Dihydrocaffeic acid

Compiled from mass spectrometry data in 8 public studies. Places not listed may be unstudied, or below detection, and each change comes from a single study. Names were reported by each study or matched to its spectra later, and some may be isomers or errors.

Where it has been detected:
- feces (Homo sapiens): 2 studies
- jejunum lumen (Homo sapiens): 1 study
- blood plasma (Homo sapiens): 1 study
- feces (Mus musculus): 1 study
- liver (Mus musculus): 1 study
- colon contents (Mus musculus): 1 study
- feces (microbial community with Homo sapiens): 1 study